Title: hrg-4 (Heme transporter hrg-4), Caenorhabditis elegans

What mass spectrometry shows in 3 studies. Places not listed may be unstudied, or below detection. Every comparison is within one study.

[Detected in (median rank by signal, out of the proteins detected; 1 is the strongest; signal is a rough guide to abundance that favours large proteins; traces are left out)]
gravid adult	rank 1400 of 3400 (1 study)

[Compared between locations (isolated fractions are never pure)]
gonad vs intestine, tissue pooled from five worms, in Caenorhabditis elegans: quantified only in intestine, 5 worms (n=4)

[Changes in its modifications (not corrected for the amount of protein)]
K183 ubiquitination (diGly remnant on lysine) (Q20106): rpn-6 RNAi vs empty-vector RNAi, in whole day-5 adult Caenorhabditis elegans worms: 2.7× lower (n=3)